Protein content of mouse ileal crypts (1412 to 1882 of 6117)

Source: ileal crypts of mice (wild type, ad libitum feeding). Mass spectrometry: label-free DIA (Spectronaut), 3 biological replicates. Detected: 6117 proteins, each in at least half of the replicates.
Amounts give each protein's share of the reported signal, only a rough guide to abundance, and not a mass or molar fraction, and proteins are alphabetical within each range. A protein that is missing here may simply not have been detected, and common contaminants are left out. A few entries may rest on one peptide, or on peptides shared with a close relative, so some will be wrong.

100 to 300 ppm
* Acad10
* Actr3
* Adh1
* Adss2
* Agpat2
* Ap1g2
* Ap2m1
* Apeh
* Arl6ip5
* Atp2b1
* Baiap2l1
* Bcas1
* Blvrb
* Capza2
* Cct6a
* Cd38
* Cd74
* Ceacam1
* Ces2c
* Chchd4
* Chgb
* Copg2
* Ctnna2
* Dkc1
* Echdc1
* Eif2s2
* Eif3k
* Eif4e
* Eif5b
* Esrp1
* Fam234a
* Fgg
* Fkbp8
* Fnbp1l
* Fndc3a
* Galk2
* Gcsh
* Glrx5
* Gmppa
* Got1
* Gsdmd
* H2-D1
* Habp2
* Hbs1l
* Hk2
* Icmt
* Irx4
* Itln1b
* Lamtor3
* Lgals3bp
* Lpp
* Lrba
* Lrp1
* Lyn
* M6pr
* Mdp1
* Mecr
* Mpst
* Mrpl37
* Mtap
* Nptn
* Oxa1l
* P01631, Ig kappa chain V-II region 26-10
* Pdxk
* Pls3
* Pmpcb
* Pqbp1
* Prps2
* Psmd12
* Ptbp3
* Ptrh2
* Pts
* Pusl1
* Rhbdd1
* Rhot1
* Rpa3
* Rsl1d1
* Sec63
* Slc30a7
* Slc7a1
* Smc1a
* Snx1
* Spin1
* Srsf5
* Ssb
* St14
* Stoml2
* Tamm41
* Tatdn1
* Tax1bp3
* Tbcb
* Tbl2
* Tcea1
* Tjp1
* Tmem254
* Top2b
* Tpp2
* Txn2
* Ubqln1
* Ubtf
* Ush1c
* Uso1
* Utp4
* Vps16
* Vwa5a
* Xpo1
* Zc3h18
* Zmpste24

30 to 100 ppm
* Abcb7
* Acad11
* Acot7
* Acot8
* Actr1a
* Adk
* Adsl
* Ahcyl2
* Akap1
* Akr1c13
* Akr7a2
* Aldoc
* Anapc7
* Anp32e
* Ap1g1
* Ap1s1
* Ap3s1
* Apoa2
* Arl8a
* Arl8b
* Arpin
* As3mt
* Atp6v0c
* Atp6v1a
* Atp6v1d
* Atp8b1
* Aven
* B3gnt3
* Bcap31
* Bloc1s3
* Bnip1
* Bpnt2
* Brix1
* Cant1
* Capn2
* Capns1
* Capza1
* Cbfb
* Cbr4
* Ccar2
* Cd2ap
* Cdc123
* Cdhr5
* Cdx2
* Cers6
* Cfap20
* Chmp2a
* Chordc1
* Chpt1
* Cib1
* Ckap4
* Clic1
* Clpp
* Clybl
* Cnn3
* Cnnm4
* Comtd1
* Cox6a1
* Cpd
* Cpne3
* Crkl
* Csde1
* Cse1l
* Csnk2b
* Cst3
* Cstb
* Cstf3
* Ctbp1
* Cxadr
* Cyfip1
* Cyp3a11
* Dazap1
* Dcps
* Ddi2
* Ddrgk1
* Ddx27
* Ddx42
* Decr2
* Des
* Dgat1
* Dguok
* Dhrs11
* Dis3
* Dlx3
* Dmbt1
* Dnah3
* Dnajc11
* Dnajc19
* Dnm2
* Dnmt1
* Dock11
* Dpp7
* Drg1
* Dync1li1
* Dync1li2
* Edc4
* Efl1
* Ehd1
* Eif4g2
* Eif4h
* Elovl1
* Emc6
* Emc8
* Emg1
* Engase
* Eny2
* Epb41l2
* Eps8l2
* Erg28
* Erh
* Faf2
* Fahd1
* Fam20b
* Farsa
* Fastkd5
* Fdx1
* Fech
* Fen1
* Fkbp11
* G3bp2
* Gadd45gip1
* Galm
* Galnt1
* Gatd1
* Gatd3
* Gcat
* Gcdh
* Get3
* Ghitm
* Gng5
* Gns
* Gorasp2
* Gphn
* Gpr89
* Gpx3
* Grb2
* Gsg1l
* Gtpbp10
* Gtpbp4
* Gucy2c
* Guk1
* Hagh
* Heatr5b
* Hectd3
* Heph
* Hkdc1
* Hmgcs1
* Hnrnpa1
* Hnrnpul1
* Hp1bp3
* Hras
* Hsd11b2
* Hsd17b8
* Idi1
* Ifrd1
* Igf2r
* Igkv6-17
* Isoc2a
* Isyna1
* Itpa
* Itpr3
* Kbtbd12
* Kiaa0319l
* Klf5
* Kras
* Lims1
* Llgl2
* Lsm2
* Lsm4
* Luc7l2
* Man1a1
* Man1a2
* Mapk6
* Marchf5
* Mccc2
* Mettl26
* Mgat4c
* Micu2
* Mob2
* Mpp1
* Mrpl11
* Mrpl14
* Mrpl4
* Mrpl41
* Mrpl44
* Mrpl50
* Mrps17
* Mrps22
* Mrps23
* Mrps30
* Mrps33
* Mrps6
* Mtch1
* Mtco1
* Mtnd5
* Mtx2
* Myl9
* Myo1b
* Myo1c
* Myo5a
* Naa15
* Nadsyn1
* Nampt
* Napa
* Naprt
* Ncbp1
* Ndufa6
* Ndufa7
* Ndufab1
* Ndufaf2
* Nedd8
* Nfu1
* Niban2
* Nipsnap3b
* Nln
* Nme1
* Nnt
* Nr2f6
* Nucb2
* Nup133
* Nup50
* Nup88
* Nutm1
* Odr4
* Ogt
* Opa3
* Osbp
* P03976, Ig kappa chain V-II region 17S29.1
* P06330, Ig heavy chain V region AC38 205.12
* P2rx4
* Pafah1b1
* Pafah1b2
* Parp1
* Parp9
* Pbrm1
* Pcnp
* Pcsk1
* Pcyox1
* Pdha1
* Pecr
* Pfas
* Pfdn6
* Pgam5
* Pglyrp1
* Pgm3
* Pgrmc2
* Picalm
* Pitpna
* Pitrm1
* Plcd1
* Pld1
* Plekha7
* Pmpca
* Pnpt1
* Podn
* Pofut2
* Polr2b
* Polr2l
* Pon3
* Ppp1r7
* Ppp2r3c
* Prkaa1
* Prkag1
* Prkcd
* Prxl2a
* Psmb2
* Psmb5
* Psmd6
* Ptgr1
* Purb
* Rab10
* Rab21
* Rab27b
* Rab6a
* Ranbp2
* Rap1a
* Rbm10
* Rbm17
* Rbm38
* Rfc2
* Rmdn1
* S100a11
* Sbds
* Scpep1
* Sec62
* Selenof
* Septin7
* Septin9
* Sf3b4
* Sfn
* Slc12a7
* Slc15a1
* Slc25a13
* Slc27a2
* Slc35b2
* Slc4a4
* Slc7a9
* Smarcc1
* Smarcc2
* Smarcd2
* Smc3
* Smdt1
* Snap29
* Snx12
* Snx6
* Snx9
* Sord
* Src
* Srp14
* Srprb
* Srrm2
* Ssbp1
* Stim1
* Strap
* Stx8
* Stxbp3
* Sult1d1
* Surf1
* Sypl1
* Tars2
* Tcof1
* Tf
* Timm17b
* Timm23
* Tm7sf2
* Tm9sf1
* Tmed3
* Tmem126a
* Tmem19
* Tmem43
* Tmem70
* Tmt1b
* Tomm40
* Top2a
* Tor1aip2
* Tox4
* Tra2a
* Tra2b
* Trabd
* Trappc3
* Tsn
* Tst
* Ttc39b
* Uba5
* Ubac2
* Ube2b
* Ubxn1
* Ubxn4
* Ubxn8
* Uchl3
* Ugt1a7
* Ugt2a3
* Ugt2b17
* Usp36
* Usp39
* Vamp2
* Vamp3
* Vamp8
* Xrn2
* Yes1
* Yipf5
* Znf326
* Znf593